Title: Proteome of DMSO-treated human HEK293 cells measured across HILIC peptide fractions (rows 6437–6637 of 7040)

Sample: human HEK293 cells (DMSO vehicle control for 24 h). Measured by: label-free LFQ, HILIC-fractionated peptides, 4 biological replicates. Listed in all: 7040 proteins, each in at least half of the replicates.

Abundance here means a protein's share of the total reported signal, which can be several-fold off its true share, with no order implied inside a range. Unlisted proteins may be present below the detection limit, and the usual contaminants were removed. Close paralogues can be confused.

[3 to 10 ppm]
- ABCA3
- ADAT3
- ADGRL3
- AHI1
- ALG11
- ALX4
- ANKRD39
- AP1S3
- ARHGEF26
- ASAP2
- ATAD2B
- BACH1
- BCL7C
- BRPF3
- C1orf159
- CAVIN1
- CCDC127
- CCM2
- CDK17
- CENPO
- CEP68
- CFAP410
- CXCL16
- DEAF1
- DHDDS
- DPH6
- DPYD
- ENPP1
- ESPL1
- FAM204A
- FASTKD1
- FAT4
- FIRRM
- FREM2
- GABARAPL1
- GRB14
- HMG20B
- HS6ST2
- IBTK
- IFNGR1
- IGSF8
- ING1
- INO80B
- IRS4
- KIFAP3
- KPTN
- KXD1
- LIX1L
- LYSMD3
- MGRN1
- Mgu
- MOB1A
- NBEAL2
- NBR1
- NHSL3
- PANX1
- PCK2
- PFKFB2
- PHF20L1
- PICK1
- PKNOX1
- PLEKHA3
- PLEKHG3
- PPP1R18
- PPTC7
- PSRC1
- PTPRA
- RETREG2
- RLIG1
- RNASEH1
- RNASEL
- RNF31
- SETD5
- SH3BP4
- SIVA1
- SLC12A6
- SLC25A25
- SNAPC5
- SPHK2
- STARD13
- TANC2
- TMOD1
- TNS3
- TOPORS
- TRAPPC10
- TRIM11
- TRIM5
- TSEN15
- TYK2
- UBE2E2
- UEVLD
- WDR81
- WWC2
- WWP2
- ZBTB40
- ZBTB48
- ZC3H3
- ZFP62
- ZNF250
- ZNF516

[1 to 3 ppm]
- ABHD16A
- ACSS3
- ALKBH7
- ARHGAP19
- ARRDC1
- ASXL2
- ATP11A
- ATRN
- AUTS2
- BTBD10
- C19orf44
- C2CD2L
- CENPI
- CEP120
- CHKB
- CSPP1
- CTSZ
- CYB5D2
- CYBC1
- CYTH1
- DECR2
- DERL2
- DNAJB2
- DNTTIP1
- EAPP
- EFCAB7
- EFR3A
- ERBB4
- FAM133A
- FANCA
- FBXO45
- FCGRT
- FGFR1
- FHIT
- FOXP2
- FURIN
- GNA12
- GOLGA1
- GOLM2
- HLA-A
- INTS2
- ITPK1
- KAT2B
- KCTD18
- KDM2B
- KDM5A
- KDM5B
- KLRG2
- LYSMD2
- MAD2L1BP
- MAN2C1
- MAP2
- MCF2L
- MGST1
- MID1IP1
- MINDY2
- MIS18A
- MNT
- MNX1
- MTERF1
- NANP
- NDFIP1
- P3H2
- PAN2
- PCDH9
- PIAS3
- PNMA8A
- POMGNT1
- PPM1E
- PRKCB
- PSTPIP2
- PTEN
- RMI1
- RNF167
- RTTN
- SCML1
- SHROOM1
- SIPA1L3
- SMIM20
- SMPD1
- SNX15
- SNX33
- SPOP
- SPRYD3
- SUGCT
- TADA2B
- TESC
- TGFBR1
- TRIM21
- TRIQK
- TYSND1
- UAP1L1
- UQCC5
- WDR54
- ZBTB2
- ZFX/ZFY
- ZNF134
- ZNF211
- ZNF446
- ZNF562
- ZNF649